**Isocitrate dehydrogenase (B2R5M8) in Homo sapiens**

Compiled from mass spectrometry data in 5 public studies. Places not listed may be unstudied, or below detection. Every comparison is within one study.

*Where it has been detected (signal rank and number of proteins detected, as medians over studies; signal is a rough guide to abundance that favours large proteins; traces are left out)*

liver microtissues — rank 65 of 1300 (1 study)
gingival fibroblasts (Homo sapiens with Human alphaherpesvirus 1) — rank 350 of 5200 (1 study)
T2 cells — rank 540 of 4700 (1 study)
kidney perfusate — rank 200 of 310 (1 study)

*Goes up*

interferon gamma (M1 polarisation) vs M-CSF-only control — surface proteins of human monocyte-derived macrophages differentiated in culture from CD14+ blood monocytes — 1.8x (n=2)